## Lysine-specific demethylase (Kdm3b), Rattus norvegicus

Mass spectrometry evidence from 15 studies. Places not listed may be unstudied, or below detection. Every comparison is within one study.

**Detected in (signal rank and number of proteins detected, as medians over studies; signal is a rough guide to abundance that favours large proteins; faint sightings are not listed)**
  submandibular gland	#310 of 4700 (1 study)
  INS-1E cells	#1200 of 6300 (2 studies, 800 to 1600)
  NR8383 cells	#1600 of 6000 (1 study)
  heart primordium	#2000 of 7200 (1 study)
  PC12 cells	#1600 of 3900 (1 study)
  primitive heart tube	#2300 of 7100 (1 study)
  R28 cells	#1800 of 4200 (1 study)
  INS-1 cells	#2200 of 5000 (1 study)
  Sertoli cells	#2500 of 4400 (1 study)
  spermatocytes	#2600 of 4300 (1 study)
  thymus	#2500 of 3800 (1 study)
  cardiomyocytes	#3100 of 5500 (1 study)
  cultured neuronal cells	#3800 of 6300 (1 study)
  bone marrow mesenchymal stromal cells	#4300 of 7300 (1 study)
  neurointermediate lobe of pituitary	#4400 of 7300 (2 studies, 4100 to 4700)

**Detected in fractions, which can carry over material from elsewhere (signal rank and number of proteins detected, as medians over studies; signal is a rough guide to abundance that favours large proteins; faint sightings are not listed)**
  INS-1E cells, nucleus	#620 of 9300 (1 study)
  INS-1E cells, membranes	#780 of 9300 (1 study)
  INS-1E cells, cytoplasm	#1100 of 6800 (1 study)

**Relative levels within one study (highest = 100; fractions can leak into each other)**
  fractions of INS-1E cells: nucleus 100, whole 45, membranes 45, cytoplasm 34

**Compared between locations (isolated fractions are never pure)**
  Rattus norvegicus INS-1E cells; cytoplasm vs total lysate: 1.6-fold lower (n=3)
  Rattus norvegicus INS-1E cells; nucleus vs total lysate: 2.1-fold higher (n=3)